**Ralgapa1 Ral GTPase-activating protein subunit alpha-1, Mus musculus**

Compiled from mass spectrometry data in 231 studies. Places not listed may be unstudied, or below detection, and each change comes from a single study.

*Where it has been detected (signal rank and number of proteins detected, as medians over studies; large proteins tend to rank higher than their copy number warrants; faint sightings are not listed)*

- skin fibroblasts	#350 of 5400 (1 study)
- spinal cord neural stem cells	#450 of 5400 (1 study)
- spinal cord stem cell cultures	#670 of 7700 (1 study)
- thalamus	#980 of 8800 (1 study)
- activated CD4+ T cells	#900 of 4600 (2 studies, 890 to 900)
- bone marrow neutrophils	#840 of 3800 (2 studies, 250 to 1400)
- forebrain	#1200 of 7600 (1 study)
- glomerular endothelial cells	#960 of 4000 (1 study)
- cortical neurons	#1100 of 5500 (6 studies, 160 to 3500)
- naive CD4+ T cells	#1100 of 4200 (2 studies, 590 to 1500)
- primary neurons	#1600 of 9200 (1 study)
- prefrontal cortex	#1700 of 5600 (4 studies, 790 to 2400)
- glomeruli	#2300 of 9700 (1 study)
- spermatocytes	#2000 of 7000 (1 study)
- glomerulus	#2200 of 7200 (2 studies, 630 to 3800)
- calvarial osteoblasts	#1900 of 4800 (1 study)
- reticulocytes	#1300 of 2500 (1 study)
- round spermatids	#2100 of 6100 (2 studies, 1900 to 2300)
- brown adipose tissue	#2200 of 6600 (2 studies, 1600 to 2900)
- cortical GFP-negative cells	#1900 of 4700 (1 study)
- midbrain	#2100 of 5100 (1 study)
- sperm	#1900 of 4200 (1 study)
- olfactory bulb	#2100 of 5200 (2 studies, 2000 to 2200)
- heart left ventricle	#2100 of 5100 (2 studies, 1700 to 2500)
- neocortex	#2100 of 5100 (1 study)
- podocytes	#2200 of 5500 (2 studies, 920 to 3500)
- subcutaneous adipose tissue	#2800 of 8700 (1 study)
- cortical astrocytes	#2400 of 6500 (1 study)
- frontal cortex	#2200 of 5400 (2 studies, 2000 to 2400)
- brain	#2300 of 5800 (32 studies, middle half 1800 to 3000)
- embryo head	#2600 of 7400 (1 study)
- cerebral cortex	#2400 of 5600 (12 studies, middle half 1600 to 2900)
- cultured hippocampal neurons	#2100 of 4400 (1 study)
- lung neutrophils	#2100 of 4200 (1 study)
- muscle stem cells	#2700 of 6900 (1 study)
- striatum	#2400 of 5700 (7 studies, 920 to 3200)
- muscle	#1900 of 3500 (1 study)
- cortex	#2700 of 6700 (1 study)
- dentate gyrus	#2200 of 4700 (1 study)
- spermatogonia	#2800 of 7300 (1 study)
- visceral adipose tissue	#3100 of 8700 (1 study)
- heart	#2500 of 5500 (7 studies, 1800 to 4300)
- cardiomyocytes	#2600 of 5800 (2 studies, 2100 to 3000)
- hippocampal neurons	#2900 of 7300 (2 studies, 1800 to 4100)
- brain endothelial cells	#2600 of 5500 (3 studies, 2300 to 3300)
- hippocampus	#2500 of 5300 (24 studies, middle half 1800 to 2800)
- ML-1 cells	#2900 of 7000 (1 study)
- intestinal crypts	#2300 of 4100 (1 study)
- Th17 cells	#2800 of 6000 (1 study)
- cortical neurons (Mus musculus with West Nile virus)	#2600 of 4800 (1 study)
- neural retina	#2900 of 6200 (2 studies, 2400 to 3500)
- NSC-34 cells	#3000 of 6300 (1 study)
- B cells	#3200 of 7200 (2 studies, 1800 to 4500)
- Th2 cells	#3200 of 7200 (2 studies, 3100 to 3200)
- lymph node T cells	#3200 of 7000 (1 study)
- nucleus accumbens	#2800 of 5400 (1 study)
- spleen B cells	#3000 of 5900 (2 studies, 1500 to 4500)
- lung fibroblasts	#3300 of 7100 (1 study)
- fibroblasts	#3500 of 7900 (1 study)
- T cells	#3100 of 6100 (1 study)
- LLC cells	#3000 of 5500 (1 study)
- mast cells	#3300 of 6600 (1 study)
- spinal cord macrophages	#3800 of 8400 (1 study)
- mIMCD3 cells	#3100 of 5400 (1 study)
- alveolar macrophages	#2700 of 4000 (1 study)
- dorsal root ganglion	#3800 of 7900 (3 studies, 2500 to 4200)
- testis	#3600 of 7200 (5 studies, 1900 to 5000)
- blood myeloid cells	#3300 of 6000 (1 study)
- cerebellum	#3500 of 6600 (5 studies, 2000 to 4000)
- N9 microglia	#3600 of 6300 (1 study)
- forebrain excitatory neurons	#3100 of 4700 (1 study)
- pancreatic islets	#4200 of 8500 (2 studies, 4100 to 4400)
- activated B cells	#4100 of 7800 (2 studies, 3700 to 4500)
- hematopoietic progenitor cells	#3700 of 6600 (1 study)
- hypothalamus	#3700 of 6300 (5 studies, 2500 to 4100)
- left atrium	#3500 of 5500 (1 study)
- MutuDC cells	#3800 of 6400 (1 study)
- microglia	#4400 of 8500 (2 studies, 4100 to 4600)
- colon epithelial cells	#4100 of 7300 (2 studies, 3500 to 4800)
- B16 cells	#3600 of 5600 (1 study)
- CD8+ T cells	#4300 of 7700 (3 studies, 3600 to 4300)
- left ventricle	#3400 of 4900 (1 study)
- cytotoxic T cells	#4000 of 6800 (3 studies, 4000 to 4400)
- thoracic aorta	#4400 of 7900 (1 study)
- bEnd.3 cells	#3700 of 5600 (1 study)
- peritoneal macrophages	#4100 of 6800 (1 study)
- posterior presomitic mesoderm	#4400 of 7800 (1 study)
- retina	#4300 of 7300 (3 studies, 1900 to 4900)
- embryonic fibroblasts	#4400 of 7700 (5 studies, 270 to 5900)
- kidney glomerulus	#4800 of 8800 (1 study)
- bone marrow	#4500 of 7600 (2 studies, 4200 to 4800)
- lung	#4200 of 6600 (9 studies, middle half 3100 to 4300)
- right atrium	#3800 of 5500 (1 study)
- paw skin	#4300 of 6900 (2 studies, 4000 to 4600)
- C2C12 cells	#4500 of 7200 (1 study)
- bone marrow-derived macrophages	#4700 of 7800 (3 studies, 4100 to 5500)
- sciatic nerve	#4600 of 7000 (3 studies, 2700 to 4900)
- tenocytes	#4300 of 6200 (1 study)
- embryonic stem cells	#4400 of 6400 (3 studies, 3400 to 4700)
- blood progenitor cells	#5100 of 8300 (1 study)
- spleen	#5200 of 8300 (3 studies, 4000 to 5300)
- gonadal white adipocytes	#5000 of 7600 (1 study)
- stomach	#4900 of 7100 (1 study)
- anterior presomitic mesoderm	#5100 of 7500 (1 study)
- somites	#5100 of 7500 (1 study)
- IMG microglial cells	#5700 of 8300 (1 study)
- colon	#6100 of 8800 (1 study)

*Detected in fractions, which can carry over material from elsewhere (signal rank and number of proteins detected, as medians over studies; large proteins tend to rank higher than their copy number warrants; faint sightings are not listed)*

- cerebral cortex, synaptoneurosomes	#880 of 8600 (1 study)
- cerebral cortex, cytosol	#2200 of 8200 (1 study)
- hippocampus, cytosol	#2200 of 7800 (1 study)

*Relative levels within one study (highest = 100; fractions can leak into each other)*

- brain 100, kidney 57, liver 25
- brain 100, kidney 58, liver 37
- sciatic nerve 100, dorsal root ganglion 64, paw skin 55, dorsal spinal cord 49

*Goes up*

- primary CD4+ T cells from mice transduced with a Foxk1 vector vs primary CD4+ T cells from mice transduced with an empty vector; FOXK1 overexpression vs empty vector, both activated with CD3/CD28 for 48 h: 1.6× (n=4)
- NP-40 soluble fraction of left ventricles of 14-17 week old mice; Rbm20 R636Q knock-in vs wild type: 1.3× (n=6)
- neutrophils differentiated from mouse Hoxb8 cells for 4 days vs mouse Hoxb8 cell-derived progenitors, before differentiation; day 4 neutrophils vs day 0 progenitors, control cells: 2.9× (n=3)
- liver of mice; treadmill exercise training vs sedentary, both on a high-fat diet: 1.5× (n=8)
- sorted male germ cells from mouse testis; zygotene vs leptotene spermatocytes: 1.8× (n=3)

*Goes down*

- decellularized extracellular matrix of colon from mice; DSS colitis day 80 vs healthy: 1.7× (n=5)
- EpCAM+ colonic epithelial cells sorted from distal colon of C57BL/6 mice; wild-type C. rodentium-attached cells (6 dpi) vs uninfected: 1.6× (n=3)
- EpCAM+ colonic epithelial cells sorted from distal colon of C57BL/6 mice; CRM12 C. rodentium-attached cells (6 dpi) vs uninfected: 1.4× (n=3)
- mouse embryonic fibroblasts and early iPSC colonies during reprogramming with Yamanaka factors; CYLD-deficient vs wild-type, day 4 of reprogramming: 1.6× (n=3)
- kidney of adult male C57BL/6 mice; sepsis-associated acute kidney injury vs sepsis without kidney injury, both 24 h after LPS: 1.6× (n=6)
- lung of adult C57BL/6J mice; bleomycin (21 days) vs PBS, in wild type: 1.5× (n=3)
- splenic B cells from adult C57BL/6J mice; fluvastatin pre-treatment vs none, both LPS + IL-4 in cholesterol-free medium: 1.9× (n=4)

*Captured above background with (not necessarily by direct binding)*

- streptavidin pull-downs of biotinylated proteins from brain of adult mice; Nex-TurboID vs wild type without TurboID: 2.3× (n=3)
- streptavidin pull-downs of biotinylated proteins from mouse im-PSC-C2 pancreatic fibroblasts; BirA*-GIT1 proximity labelling vs BirA* alone: quantified only in GIT1 bait (n=3)
- pull-downs from nucleolar fractions of livers of wild-type mice vs pull-downs from pooled nucleoplasmic and nucleolar fractions of livers of wild-type mice; BMAL1 pull-down vs IgG, nucleolar fraction at ZT8: quantified only in BMAL1 NO ZT8 (n=4)
- pull-downs from nucleolar fractions of livers of wild-type mice vs pull-downs from pooled nucleoplasmic and nucleolar fractions of livers of wild-type mice; BMAL1 pull-down vs IgG, nucleolar fraction at ZT20: quantified only in BMAL1 NO ZT20 (n=4)
- streptavidin pull-downs of APEX2-biotinylated proteins from the substantia nigra pars compacta of adult mice with Anxa1-Cre-targeted dopamine neurons; Anxa1-Cre APEX2 pull-down vs Cre-negative control, Lrrk2 G2019S vehicle: quantified only in G2019S vehicle (n=3)

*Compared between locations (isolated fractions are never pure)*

- Mus musculus; kidney vs brain: 1.8× lower (n=2)
- Mus musculus; liver vs brain: 4× lower (n=2)
- Mus musculus; liver vs brain: 2.7× lower (n=2)
- Mus musculus; podocytes vs endothelial cells: 1.6× higher (n=5)

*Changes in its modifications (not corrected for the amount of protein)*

- S1003 phosphorylation (Q6GYP7): mouse Ba/F3 pro-B cells expressing JAK2 V617F; Ybx1 shRNA knockdown vs non-targeting shRNA: 1.8× higher (n=4)
- S1477 phosphorylation (Q6GYP7): mouse Ba/F3 pro-B cells expressing JAK2; ruxolitinib and EPO vs EPO alone, wild-type JAK2: 1.9× lower (n=4)
- S733 phosphorylation (Q6GYP7): mouse Ba/F3 pro-B cells expressing JAK2; JAK2 V617F vs wild-type JAK2, both untreated: quantified only in V617F untreated (n=4)
- S739 phosphorylation (Q6GYP7): mouse Ba/F3 pro-B cells expressing JAK2 V617F; Ybx1 shRNA knockdown vs non-targeting shRNA: quantified only in Ybx1 knockdown (n=4)
- S739 phosphorylation (Q6GYP7): mouse Ba/F3 cells expressing FLT3-ITD with the insertion in the juxtamembrane domain; quizartinib (24 h) vs untreated: 1.7× higher (n=4)
- S739 phosphorylation (Q6GYP7): striatum of mice; low dose SKF vs vehicle: 9.1× lower (n=4)
- S772 phosphorylation (Q6GYP7): mouse Ba/F3 pro-B cells expressing JAK2; EPO vs untreated, wild-type JAK2: 2× lower (n=4)
- S772 phosphorylation (Q6GYP7): mouse Ba/F3 pro-B cells expressing JAK2 V617F; MEK inhibitor vs DMSO: 2× higher (n=4)
- S772 phosphorylation (Q6GYP7): mouse Ba/F3 pro-B cells expressing JAK2 V617F; Ybx1 shRNA knockdown vs non-targeting shRNA: 11× higher (n=4)
- S796 phosphorylation (Q6GYP7): mouse Ba/F3 pro-B cells expressing JAK2; ruxolitinib and EPO vs EPO alone, wild-type JAK2: 1.8× higher (n=4)
- S796 phosphorylation (Q6GYP7): mouse Ba/F3 cells expressing FLT3-ITD with the insertion in the juxtamembrane domain; quizartinib (24 h) vs untreated: 1.8× higher (n=4)
- S796 phosphorylation (Q6GYP7): cultured hippocampal neurons from mouse embryos (DIV21); high KCl (56 mM, 5 min) vs low KCl (5.6 mM, 5 min): 1.5× lower (n=4)
- S796 phosphorylation (Q6GYP7): mouse NIH3T3 cell clones stably expressing human Erk1; day 3 vs day 1 after plating, Erk1 R84H: 1.8× higher (n=3)
- S859 phosphorylation (Q6GYP7): mouse 3T3-L1 adipocytes differentiated in culture; insulin (100 nM, 10 min) vs no insulin, in control cells: 2.7× lower (n=6)
- S859 phosphorylation (Q6GYP7): mouse 3T3-L1 adipocytes differentiated in culture; dexamethasone vs untreated, both unstimulated: 2× lower (n=4)
- S859 phosphorylation (Q6GYP7): mouse Ba/F3 cells expressing FLT3-ITD with the insertion in the juxtamembrane domain; quizartinib (24 h) vs untreated: 1.9× higher (n=4)
- S859 phosphorylation (Q6GYP7): Erk1-knockout, Erk2-null mouse embryonic stem cells expressing analogue-sensitive Erk2 Q103A and inducible cRAF-ErT2; 4OHT induction of cRAF-ErT2 (2 h) vs non-induced, both with DMSO: 2.1× higher (n=3)
- S860 phosphorylation (Q6GYP7): Erk1-knockout, Erk2-null mouse embryonic stem cells expressing analogue-sensitive Erk2 Q103A and inducible cRAF-ErT2; 4OHT induction of cRAF-ErT2 (2 h) vs non-induced, both with DMSO: 2× higher (n=3)
- S863 phosphorylation (Q6GYP7): mouse Ba/F3 pro-B cells expressing JAK2; EPO vs untreated, wild-type JAK2: 2× lower (n=4)
- S863 phosphorylation (Q6GYP7): mouse Ba/F3 pro-B cells expressing JAK2; ruxolitinib and EPO vs EPO alone, wild-type JAK2: 2.4× higher (n=4)
- S999 phosphorylation (Q6GYP7): mouse Ba/F3 pro-B cells expressing JAK2 V617F; Ybx1 shRNA knockdown vs non-targeting shRNA: 1.8× higher (n=4)
- S999 phosphorylation (Q6GYP7): prefrontal cortex of mice; Sh3rf3 knockout vs wild type: 14× lower (n=3)
- T735 phosphorylation (Q6GYP7): cultured hippocampal neurons from mouse embryos (DIV21); high KCl (56 mM, 5 min) vs low KCl (5.6 mM, 5 min): 1.6× lower (n=4)
- T753 phosphorylation (Q6GYP7): mouse Ba/F3 cells expressing FLT3-ITD with the insertion in the juxtamembrane domain; quizartinib (24 h) vs untreated: 2.1× higher (n=4)
- T753 phosphorylation (Q6GYP7): Erk1-knockout, Erk2-null mouse embryonic stem cells expressing analogue-sensitive Erk2 Q103A and inducible cRAF-ErT2; 4OHT induction of cRAF-ErT2 (2 h) vs non-induced, both with DMSO: 1.8× higher (n=3)
- T753 phosphorylation (Q6GYP7): mouse NIH3T3 cell clones stably expressing human Erk1; day 3 vs day 1 after plating, Erk1 R84H: 2.4× lower (n=3)